## ftsK, DNA FtsK/SpoIIIE translocase in Clostridioides difficile [Q18BI9]

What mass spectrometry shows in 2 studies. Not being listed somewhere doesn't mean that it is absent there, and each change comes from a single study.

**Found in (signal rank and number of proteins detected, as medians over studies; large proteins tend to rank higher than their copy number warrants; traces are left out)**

  cultured cells [#620 of 1900 (1 study)]
  cultured cells (Clostridioides difficile with Agathobacter rectalis) [#620 of 1700 (1 study)]

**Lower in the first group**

  spores of Clostridioides difficile 630 vs vegetative cells of Clostridioides difficile 630 grown in culture | spores vs vegetative cells | 1.8× (n=3)